# Unc-115a Uncoordinated 115a, isoform G, Drosophila melanogaster [A0A0B4LGY1]

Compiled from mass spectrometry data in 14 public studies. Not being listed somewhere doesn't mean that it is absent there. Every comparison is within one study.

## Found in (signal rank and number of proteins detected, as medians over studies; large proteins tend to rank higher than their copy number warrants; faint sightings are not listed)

head	#300 of 5300 (3 studies, 200 to 500)
female reproductive tract	#340 of 1700 (1 study)
male accessory gland	#420 of 1500 (1 study)
midgut	#670 of 1900 (2 studies, 630 to 710)
larva	#1200 of 5100 (2 studies, 1000 to 1300)
prepupa	#1400 of 6900 (1 study)
whole body	#1200 of 4900 (2 studies, 990 to 1500)
flight muscle	#980 of 2200 (1 study)
testis	#1800 of 5700 (1 study)

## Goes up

P. entomophila infection (16 h) vs uninfected — dissected guts of adult female Drosophila melanogaster — 2.4-fold (n=5)
salm knockdown vs wild type — indirect flight muscles of adult Drosophila melanogaster — 2-fold (n=2)

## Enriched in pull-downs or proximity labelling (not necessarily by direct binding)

cytosolic V5-TurboID vs lacZ without TurboID — NeutrAvidin pull-downs of biotinylated proteins from fat body of Drosophila melanogaster larvae 0 h after wing imaginal disc ablation — 7.4-fold (n=3)
cytosolic V5-TurboID vs lacZ without TurboID — NeutrAvidin pull-downs of biotinylated proteins from fat body of non-ablated Drosophila melanogaster larvae, sampled at the 0 h time point — 11-fold (n=3)
Golgi Mgat2-TurboID vs lacZ without TurboID — NeutrAvidin pull-downs of biotinylated proteins from fat body of non-ablated Drosophila melanogaster larvae, sampled at the 6 h time point — 2.6-fold (n=3)

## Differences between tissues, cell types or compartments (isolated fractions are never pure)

jump muscle vs flight muscle — Drosophila melanogaster — 1.9-fold higher (n=2)